A0A5F4BVD1 (Uncharacterized protein), Canis lupus

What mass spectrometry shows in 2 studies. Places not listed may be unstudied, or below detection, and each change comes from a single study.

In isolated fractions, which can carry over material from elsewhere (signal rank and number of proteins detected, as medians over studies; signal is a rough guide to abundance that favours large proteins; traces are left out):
cecum, mucus  rank 18 of 2700 (1 study)
distal colon, mucus  rank 25 of 3600 (1 study)
proximal colon, mucus  rank 32 of 3200 (1 study)
blood serum, depleted of abundant proteins  rank 24 of 370 (1 study)
duodenum, mucus  rank 110 of 3300 (1 study)
ileum, mucus  rank 130 of 3100 (1 study)
jejunum, mucus  rank 340 of 3500 (1 study)